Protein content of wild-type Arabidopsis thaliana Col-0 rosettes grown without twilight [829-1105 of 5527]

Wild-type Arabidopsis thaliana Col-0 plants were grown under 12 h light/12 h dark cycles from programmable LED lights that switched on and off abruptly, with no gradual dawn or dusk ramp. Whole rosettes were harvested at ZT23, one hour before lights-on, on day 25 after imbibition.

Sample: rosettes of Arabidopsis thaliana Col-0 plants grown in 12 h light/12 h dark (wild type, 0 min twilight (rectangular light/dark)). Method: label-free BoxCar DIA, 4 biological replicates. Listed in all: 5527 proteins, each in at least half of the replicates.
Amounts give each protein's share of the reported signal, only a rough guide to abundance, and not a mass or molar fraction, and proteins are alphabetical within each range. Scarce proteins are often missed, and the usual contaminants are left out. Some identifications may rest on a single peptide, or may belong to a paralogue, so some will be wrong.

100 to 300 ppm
Gene,Accession,Name
ABCF1,Q9FJH6,ABC transporter F family member 1
ACO1,Q42560,Aconitate hydratase 1
ACO3,Q9SIB9,"Aconitate hydratase 3, mitochondrial"
ACR12,Q9LZ23,ACT domain-containing protein ACR12
AHA2,P19456,"ATPase 2, plasma membrane-type"
ALDH5F1,Q9SAK4,"Succinate-semialdehyde dehydrogenase, mitochondrial"
ANN2,Q9XEE2,Annexin D2
AOC2,Q9LS02,"Allene oxide cyclase 2, chloroplastic"
APG,Q9LU14,GDSL esterase/lipase APG
APG3,Q8RX79,"Peptide chain release factor APG3, chloroplastic"
ARGAH2,Q9ZPF5,"Arginase 2, chloroplastic/mitochondrial"
ASN2,Q9LV77,Asparagine synthetase [glutamine-hydrolyzing] 2
ASP1,P46643,"Aspartate aminotransferase, mitochondrial"
ASP2,P46645,"Aspartate aminotransferase, cytoplasmic isozyme 1"
ASP3,P46644,"Aspartate aminotransferase 3, chloroplastic"
AT1G01080,AT1G01080,RNA-binding (RRM/RBD/RNP motifs) family protein
At1g02150,Q8LPS6,Pentatricopeptide repeat-containing protein At1g02150
At1g14810,AT1G14810,semialdehyde dehydrogenase family protein
At1g16210,AT1G16210,coiled-coil protein
At1g17220,Q9SHI1,"Translation initiation factor IF-2, chloroplastic"
At1g21065,AT1G21065,secondary thiamine-phosphate synthase enzyme
At1g33810,AT1G33810,zinc finger/BTB domain protein
AT1G36390.1,AT1G36390.1,Co-chaperone GrpE family protein
At1g49750,AT1G49750,Leucine-rich repeat (LRR) family protein
At1g56110,AT1G56110,NOP56-like pre RNA processing ribonucleoprotein
At1g56580,AT1G56580,plant/protein (Protein of unknown function%2C DUF538)
At1g62020,Q94A40,Coatomer subunit alpha-1
At1g63660,AT1G63660,GMP synthase (glutamine-hydrolyzing)%2C putative / glutamine amidotransferase
At1g66430,Q9C524,"Probable fructokinase-6, chloroplastic"
At1g70820,AT1G70820,phosphoglucomutase%2C putative / glucose phosphomutase
AT1G74160,AT1G74160,LONGIFOLIA protein
At1g79010,Q42599,"NADH dehydrogenase [ubiquinone] iron-sulfur protein 8-A, mitochondrial"
At2g19940,Q93Z70,"Probable N-acetyl-gamma-glutamyl-phosphate reductase, chloroplastic"
At2g21160,P45434,Translocon-associated protein subunit alpha
At2g21960,AT2G21960,transmembrane protein
At2g33220,O49313,NADH dehydrogenase [ubiquinone] 1 alpha subcomplex subunit 13-B
At2g33410,AT2G33410,RNA-binding (RRM/RBD/RNP motifs) family protein
At2g36145,AT2G36145,Expressed protein
At2g43945,AT2G43945,Cysteine sulfinate desulfinase/cysteine desulfurase and related enzymes
At3g11710,Q9ZPI1,"Lysine--tRNA ligase, cytoplasmic"
AT3G11780,AT3G11780,MD-2-related lipid recognition domain-containing protein / ML domain-containing protein
AT3G12050,AT3G12050,Aha1 domain-containing protein
AT3G23700.1,AT3G23700.1,Nucleic acid-binding proteins superfamily
At3g52990,AT3G52990,Pyruvate kinase family protein
At4g02010,AT4G02010,Protein kinase superfamily protein
At4g10300,AT4G10300,RmlC-like cupins superfamily protein
AT4G20440,AT4G20440,small nuclear ribonucleoprotein associated protein B
AT4G21445.1,AT4G21445.1,receptor-interacting protein
At4g22520,AT4G22520,Bifunctional inhibitor/lipid-transfer protein/seed storage 2S albumin superfamily protein
At4g24830,Q9SZX3,"Argininosuccinate synthase, chloroplastic"
At4g31480,Q9SV21,Coatomer subunit beta-1
At4g39970,Q680K2,Haloacid dehalogenase-like hydrolase domain-containing protein At4g39970
At5g05010,Q93Y22,Coatomer subunit delta
At5g06060,Q9LHT0,Tropinone reductase homolog At5g06060
At5g07340,Q38798,Calnexin homolog 2
At5g13450,Q96251,"ATP synthase subunit O, mitochondrial"
At5g16010,AT5G16010,3-oxo-5-alpha-steroid 4-dehydrogenase family protein
At5g19440,AT5G19440,NAD(P)-binding Rossmann-fold superfamily protein
At5g22880,Q9FFC0,Histone H2B.10
At5g27670,Q94F49,Probable histone H2A.5
AT5G36230,AT5G36230,ARM repeat superfamily protein
At5g37450,C0LGU1,Probable LRR receptor-like serine/threonine-protein kinase At5g37450
At5g42100,Q9FHX5,"Glucan endo-1,3-beta-glucosidase 10"
At5g42765,AT5G42765,plasma membrane fusion protein
At5g43830,AT5G43830,aluminum induced protein with YGL and LRDR motifs
At5g46580,Q9LS25,"Pentatricopeptide repeat-containing protein At5g46580, chloroplastic"
At5g50115,AT5G50115,molecular chaperone Hsp40/DnaJ family protein
At5g53850,Q9FN41,Probable bifunctional methylthioribulose-1-phosphate dehydratase/enolase-phosphatase E1
At5g54750,AT5G54750,Transport protein particle (TRAPP) component
At5g59870,Q9FJE8,Probable histone H2A.7
At5g62140,AT5G62140,ATP-dependent Clp protease ATP-binding subunit
AT5G66530,AT5G66530,Galactose mutarotase-like superfamily protein
ATS1,Q43307,"Glycerol-3-phosphate acyltransferase, chloroplastic"
ATTI6,O22869,Defensin-like protein 197
BCAT3,Q9M401,"Branched-chain-amino-acid aminotransferase 3, chloroplastic"
BGAL1,Q9SCW1,Beta-galactosidase 1
BGLU44,Q9LV33,Beta-glucosidase 44
BSD2,Q9SN73,"Protein BUNDLE SHEATH DEFECTIVE 2, chloroplastic"
CAP1,O65902,Cyclase-associated protein 1
CARA,Q9LVW7,"Carbamoyl phosphate synthase small chain, chloroplastic"
CCD4,O49675,"Probable carotenoid cleavage dioxygenase 4, chloroplastic"
CCT7,Q9SF16,T-complex protein 1 subunit eta
CCT8,Q94K05,T-complex protein 1 subunit theta
CHLH,Q9FNB0,"Magnesium-chelatase subunit ChlH, chloroplastic"
CHLI2,Q5XF33,"Magnesium-chelatase subunit ChlI-2, chloroplastic"
CLPR2,Q9XJ36,"ATP-dependent Clp protease proteolytic subunit-related protein 2, chloroplastic"
CLPT1,Q93WL3,"ATP-dependent Clp protease ATP-binding subunit CLPT1, chloroplastic"
CPK3,Q42479,Calcium-dependent protein kinase 3
CPN60B2,Q9LJE4,"Chaperonin 60 subunit beta 2, chloroplastic"
CSP2,Q41188,Cold shock protein 2
CYP18-4,Q42406,Peptidyl-prolyl cis-trans isomerase CYP18-4
CYP71B7,Q96514,Cytochrome P450 71B7
DEGP2,O82261,"Protease Do-like 2, chloroplastic"
DHQS,Q8VYV7,"3-dehydroquinate synthase, chloroplastic"
DIR20,Q9C891,Dirigent protein 20
DIT2-1,Q9FMF7,"Dicarboxylate transporter 2.1, chloroplastic"
EMB1467,Q9FGI6,"NADH dehydrogenase [ubiquinone] iron-sulfur protein 1, mitochondrial"
EMB2247,F4KE63,"Valine--tRNA ligase, chloroplastic/mitochondrial 2"
EMB2761,F4IFC5,"Threonine--tRNA ligase, chloroplastic/mitochondrial 2"
EMB3004,Q9SQT8,"Bifunctional 3-dehydroquinate dehydratase/shikimate dehydrogenase, chloroplastic"
ENODL15,Q9SZ51,Early nodulin-like protein 15
ERD15,Q39096,Protein EARLY RESPONSIVE TO DEHYDRATION 15
EXPA3,O80932,Expansin-A3
FAB2,O22832,"Stearoyl-[acyl-carrier-protein] 9-desaturase 7, chloroplastic"
FD1,O04090,"Ferredoxin-1, chloroplastic"
FDH1,Q9S7E4,"Formate dehydrogenase, chloroplastic/mitochondrial"
FKBP16-4,Q9SR70,"Peptidyl-prolyl cis-trans isomerase FKBP16-4, chloroplastic"
FOX1/FOX3/FOX5,Q9FZC4,Berberine bridge enzyme-like 3
FTRA2,Q8LBP6,"Ferredoxin-thioredoxin reductase subunit A2, chloroplastic"
FTSH12,Q9SAJ3,"ATP-dependent zinc metalloprotease FTSH 12, chloroplastic"
FTSZ2-1,O82533,"Cell division protein FtsZ homolog 2-1, chloroplastic"
FUM2,Q9FI53,Fumarate hydratase 2
G6PD2,Q9FY99,"Glucose-6-phosphate 1-dehydrogenase 2, chloroplastic"
GAMMACA2,Q9C6B3,"Gamma carbonic anhydrase 2, mitochondrial"
GDPDL4,Q9FJ62,Glycerophosphodiester phosphodiesterase GDPDL4
GEP,Q8VZF3,"Probable glutamyl endopeptidase, chloroplastic"
GGP1,Q9M0A7,Gamma-glutamyl peptidase 1
GRXS16,Q8H7F6,"Bifunctional monothiol glutaredoxin-S16, chloroplastic"
GSTL2,Q9M2W2,"Glutathione S-transferase L2, chloroplastic"
HCF101,Q6STH5,"Fe-S cluster assembly factor HCF101, chloroplastic"
HMGS,P54873,Hydroxymethylglutaryl-CoA synthase
HOL1,Q0WP12,Thiocyanate methyltransferase 1
HP30-1,Q9SCK3,Chloroplastic import inner membrane translocase subunit HP30-1
HP30-2,Q9FLT9,Chloroplastic import inner membrane translocase subunit HP30-2
HSP70-10,Q9LDZ0,"Heat shock 70 kDa protein 10, mitochondrial"
HSP70-4,Q9LHA8,Heat shock 70 kDa protein 4
HSP90-2,P55737,Heat shock protein 90-2
HST,Q9FI78,Shikimate O-hydroxycinnamoyltransferase
IIL1,Q94AR8,"3-isopropylmalate dehydratase large subunit, chloroplastic"
IMDH3,Q9SA14,"3-isopropylmalate dehydrogenase 3, chloroplastic"
IPMS1,Q9LPR4,"2-isopropylmalate synthase 1, chloroplastic"
JAL35,O04309,Jacalin-related lectin 35
KAS2,Q9C9P4,"3-oxoacyl-[acyl-carrier-protein] synthase II, chloroplastic"
KAT1,Q8LF48,"3-ketoacyl-CoA thiolase 1, peroxisomal"
KIN14A,Q9LX99,Kinesin-like protein KIN-14A
KIN7N,Q9S7P3,Kinesin-like protein KIN-7N
LHCB4.3,Q9S7W1,"Chlorophyll a-b binding protein CP29.3, chloroplastic"
LIL3.2,Q6NKS4,"Light-harvesting complex-like protein 3 isotype 2, chloroplastic"
LTP1,Q42589,Non-specific lipid-transfer protein 1
MAM1,Q9FG67,"Methylthioalkylmalate synthase 1, chloroplastic"
MAMYB,Q9ASQ2,Transcription factor MAMYB
MAP1B,Q9FV52,"Methionine aminopeptidase 1B, chloroplastic"
MPPalpha1,Q9ZU25,"Probable mitochondrial-processing peptidase subunit alpha-1, mitochondrial"
MPPbeta,Q42290,"Probable mitochondrial-processing peptidase subunit beta, mitochondrial"
MTHFR2,O80585,Methylenetetrahydrofolate reductase (NADH) 2
NRS/ER,Q9LQ04,"Bifunctional dTDP-4-dehydrorhamnose 3,5-epimerase/dTDP-4-dehydrorhamnose reductase"
OMT1,Q9FK25,Flavone 3'-O-methyltransferase 1
ORRM6,Q9FX45,"Organelle RRM domain-containing protein 6, chloroplastic"
P5CSB,P54888,Delta-1-pyrroline-5-carboxylate synthase B
PAB1/PAB2,O23708,Proteasome subunit alpha type-2-A
PAB4,O22173,Polyadenylate-binding protein 4
PAB8,Q9FXA2,Polyadenylate-binding protein 8
PAD1,P30186,Proteasome subunit alpha type-7-A
PAE7,Q940J8,Pectin acetylesterase 7
PAG1,O23715,Proteasome subunit alpha type-3
PAI1/PAI2,Q42440,"N-(5'-phosphoribosyl)anthranilate isomerase 1, chloroplastic"
PAP1,O81439,"Probable plastid-lipid-associated protein 1, chloroplastic"
PAP26,Q949Y3,Bifunctional purple acid phosphatase 26
PBA1,Q8LD27,Proteasome subunit beta type-6
PBB1,O23710,Proteasome subunit beta type-7-A
PBG1,Q7DLR9,Proteasome subunit beta type-4
PCNA,Q9M7Q7,Proliferating cellular nuclear antigen 1
PDH-E1 BETA,Q9C6Z3,"Pyruvate dehydrogenase E1 component subunit beta-2, chloroplastic"
PER31,Q9LHA7,Peroxidase 31
PER34,Q9SMU8,Peroxidase 34
PFK5,Q8VYN6,"ATP-dependent 6-phosphofructokinase 5, chloroplastic"
PHS1,Q9LIB2,Alpha-glucan phosphorylase 1
PIP2-2,P43287,Aquaporin PIP2-2
PMDH1,O82399,"Malate dehydrogenase 1, peroxisomal"
PMM,O80840,Phosphomannomutase
PNSL4,Q9SCY3,"Photosynthetic NDH subunit of lumenal location 4, chloroplastic"
PP2AA1,Q38845,Serine/threonine-protein phosphatase 2A 65 kDa regulatory subunit A alpha isoform
PPL1,P82538,"PsbP-like protein 1, chloroplastic"
PPOX1,P55826,"Protoporphyrinogen oxidase 1, chloroplastic"
PSB27-1,Q9LR64,"Photosystem II repair protein PSB27-H1, chloroplastic"
psbL,P60129,Photosystem II reaction center protein L
PTAC2,Q9S7Q2,"Pentatricopeptide repeat-containing protein At1g74850, chloroplastic"
PUMP1,O81845,Mitochondrial uncoupling protein 1
RABB1C,P92963,Ras-related protein RABB1c
RABH1B,O80501,Ras-related protein RABH1b
RCCR,Q8LDU4,"Red chlorophyll catabolite reductase, chloroplastic"
RCE1,Q9SDY5,NEDD8-conjugating enzyme Ubc12
RGP2,Q9LFW1,UDP-arabinopyranose mutase 2
RIBA1,P47924,"Bifunctional riboflavin biosynthesis protein RIBA 1, chloroplastic"
RLK902,Q9LVI6,Probable inactive receptor kinase RLK902
RPL13,Q9SYL9,Large ribosomal subunit protein uL13c
rpl16,P56793,Large ribosomal subunit protein uL16c
rpl2-A,P56791,Large ribosomal subunit protein uL2cz/uL2cy
RPL31A/RPL31B,Q9SLL7,Large ribosomal subunit protein eL31z
RPN11,Q9LT08,26S proteasome non-ATPase regulatory subunit 14 homolog
RPN12A,Q9SGW3,26S proteasome non-ATPase regulatory subunit 8 homolog A
RPN2,Q93Z16,Dolichyl-diphosphooligosaccharide--protein glycosyltransferase subunit 2
RPN7,Q93Y35,26S proteasome non-ATPase regulatory subunit 6 homolog
rpoA,P56762,DNA-directed RNA polymerase subunit alpha
RPS12C,Q9SKZ3,Small ribosomal subunit protein eS12y
SBT1.4,Q9LVJ1,Subtilisin-like protease SBT1.4
SCPL49,P32826,Serine carboxypeptidase-like 49
SDH6,Q941A6,"Succinate dehydrogenase subunit 6, mitochondrial"
SDH7A,Q9C5E8,"Succinate dehydrogenase subunit 7A, mitochondrial"
SEC31B,Q8L611,Protein transport protein SEC31 homolog B
SOX,Q9S850,Sulfite oxidase
SPP,Q9FIH8,"Stromal processing peptidase, chloroplastic"
SPS1,Q94BT0,Sucrose-phosphate synthase 1
SRK2D,Q39192,Serine/threonine-protein kinase SRK2D
STR10,Q9SR92,Rhodanese-like domain-containing protein 10
SUR1,Q9SIV0,S-alkyl-thiohydroximate lyase SUR1
THFS,Q9SPK5,Formate--tetrahydrofolate ligase
THIC,O82392,"Phosphomethylpyrimidine synthase, chloroplastic"
TIC22,Q9SZB2,"Protein TIC 22, chloroplastic"
TIP1-1,P25818,Aquaporin TIP1-1
TMN12,F4JRE0,Transmembrane 9 superfamily member 12
TUBB7,P29515,Tubulin beta-7 chain
TWN2,P93736,"Valine--tRNA ligase, mitochondrial 1"
UBP1C,Q9LJH8,Oligouridylate-binding protein 1C
UGT88A1,Q9LK73,UDP-glycosyltransferase 88A1
UXS3,Q9FIE8,UDP-glucuronic acid decarboxylase 3
YchF1,Q9SA73,Obg-like ATPase 1
YMF19,P93303,ATP synthase protein YMF19

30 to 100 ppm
Symbol,Accession,Description
ALS,P17597,"Acetolactate synthase, chloroplastic"
ASE2,Q9STG9,"Amidophosphoribosyltransferase 2, chloroplastic"
At2g20360,Q9SK66,"NADH dehydrogenase [ubiquinone] 1 alpha subcomplex subunit 9, mitochondrial"
AT2G34040,AT2G34040,Apoptosis inhibitory protein 5 (API5)
At3g16670,AT3G16670,Pollen Ole e 1 allergen and extensin family protein
At3g24170,P48641,"Glutathione reductase, cytosolic"
At3g50730,AT3G50730,Protein kinase superfamily protein
AT3G61820.1,AT3G61820.1,Eukaryotic aspartyl protease family protein
At4g09670,Q9SZ83,Uncharacterized oxidoreductase At4g09670
At4g10480,Q9SZY1,Nascent polypeptide-associated complex subunit alpha-like protein 4
AT4G38220,AT4G38220,Peptidase M20/M25/M40 family protein
AT5G13420.1,AT5G13420.1,Aldolase-type TIM barrel family protein
At5g14590,Q8LPJ5,"Isocitrate dehydrogenase [NADP], chloroplastic/mitochondrial"
At5g16400,Q9XFH9,"Thioredoxin F2, chloroplastic"
At5g47030,Q96252,"ATP synthase subunit delta', mitochondrial"
BTR1,Q9LZ82,Protein BTR1
CBR1,Q9ZNT1,NADH--cytochrome b5 reductase 1
CCT3,Q84WV1,T-complex protein 1 subunit gamma
CLPR4,Q8LB10,"ATP-dependent Clp protease proteolytic subunit-related protein 4, chloroplastic"
CML13,Q94AZ4,Probable calcium-binding protein CML13
CYP73A5,P92994,Trans-cinnamate 4-monooxygenase
CYP97A3,Q93VK5,"Protein LUTEIN DEFICIENT 5, chloroplastic"
DRP2B,Q9LQ55,Dynamin-2B
EBP1,Q96327,ERBB-3 BINDING PROTEIN 1
EDD1,Q8L785,"Glycine--tRNA ligase, chloroplastic/mitochondrial 2"
EXPA6,Q38865,Expansin-A6
FAD8,P48622,"Temperature-sensitive sn-2 acyl-lipid omega-3 desaturase (ferredoxin), chloroplastic"
GATB,Q9FV81,"Glutamyl-tRNA(Gln) amidotransferase subunit B, chloroplastic/mitochondrial"
GDH1,P25855,"Glycine cleavage system H protein 1, mitochondrial"
HCF173,Q8W4D6,"Protein HIGH CHLOROPHYLL FLUORESCENCE PHENOTYPE 173, chloroplastic"
HINT1,Q8GUN2,Adenylylsulfatase HINT1
KAB1,O23016,Probable voltage-gated potassium channel subunit beta
KOR,Q38890,Endoglucanase 25
LACS4,Q9T0A0,Long chain acyl-CoA synthetase 4
LPA1,Q9SRY4,"Protein LOW PSII ACCUMULATION 1, chloroplastic"
MORF9,Q9LPZ1,"Multiple organellar RNA editing factor 9, chloroplastic"
MRF3,Q8W4Q4,MA3 DOMAIN-CONTAINING TRANSLATION REGULATORY FACTOR 3
MRS2-11,Q058N4,"Magnesium transporter MRS2-11, chloroplastic"
ndhF,P56752,"NAD(P)H-quinone oxidoreductase subunit 5, chloroplastic"
ndhI,P56755,"NAD(P)H-quinone oxidoreductase subunit I, chloroplastic"
NMT2,Q944H0,Phosphoethanolamine N-methyltransferase 2
NTF2A,Q9FZK4,Nuclear transport factor 2A
NTRC,O22229,NADPH-dependent thioredoxin reductase 3
NUP93A,O22224,Nuclear pore complex protein NUP93A
PDH2,Q38799,"Pyruvate dehydrogenase E1 component subunit beta-1, mitochondrial"
PIN1,Q9SL42,Peptidyl-prolyl cis-trans isomerase Pin1
PPD4,O49292,"PsbP domain-containing protein 4, chloroplastic"
PPD5,P82715,"PsbP domain-containing protein 5, chloroplastic"
RABB1B,Q38922,Ras-related protein RABB1b
RPL35C,Q9M3D2,Large ribosomal subunit protein uL29x
RPS25E,Q9T029,Small ribosomal subunit protein eS25w
RPS4D,Q8VYK6,Small ribosomal subunit protein eS4x
RPT3,Q9SEI4,26S proteasome regulatory subunit 6B homolog
SHM3,Q94JQ3,"Serine hydroxymethyltransferase 3, chloroplastic"
SYNO,O48593,"Asparagine--tRNA ligase, chloroplastic/mitochondrial"
SYT1,Q9SKR2,Synaptotagmin-1
TIF3E1,Q9C5Z3,Eukaryotic translation initiation factor 3 subunit E
UVR8,Q9FN03,Ultraviolet-B receptor UVR8
ZEP,Q9FGC7,"Zeaxanthin epoxidase, chloroplastic"